## Penicillin-binding protein 2A (pbpA), Bacillus subtilis [P54488]

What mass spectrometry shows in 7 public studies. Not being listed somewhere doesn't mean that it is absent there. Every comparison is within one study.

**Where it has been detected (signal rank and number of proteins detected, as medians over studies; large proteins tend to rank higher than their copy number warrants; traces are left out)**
* cultured cells | #880 of 1700 (5 studies, 670 to 1100)
* pellicle biofilm | #1200 of 2500 (1 study)

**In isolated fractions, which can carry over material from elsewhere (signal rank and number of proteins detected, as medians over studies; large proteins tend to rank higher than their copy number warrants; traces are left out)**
* cultured cells, culture medium | #6 of 120 (1 study)

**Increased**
* Bacillus subtilis 168 cells grown in LB; ymcA deletion vs wild type, late exponential phase: 1.8-fold (n=4)

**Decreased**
* Bacillus subtilis PY79 wild-type cells; 3% ethanol (60 min) vs untreated: 2.5-fold (n=3)
* Bacillus subtilis PY79 cells with clean deletion of rsbRA-rsbS and all other stressosome components; 3% ethanol (60 min) vs untreated, in stressosome deletion strain: 2.6-fold (n=3)
* Bacillus subtilis PY79 cells with stop codons in rsbRA and rsbS and deletion of other stressosome components; 3% ethanol (60 min) vs untreated, in rsbRA/rsbS stop-codon strain: 2.1-fold (n=3)
* pellicle biofilm of Bacillus subtilis NCIB 3610; 20 h vs 8 h of biofilm growth: 4.8-fold (n=3)
* pellicle biofilm of Bacillus subtilis NCIB 3610; 32 h vs 8 h of biofilm growth: 4.8-fold (n=3)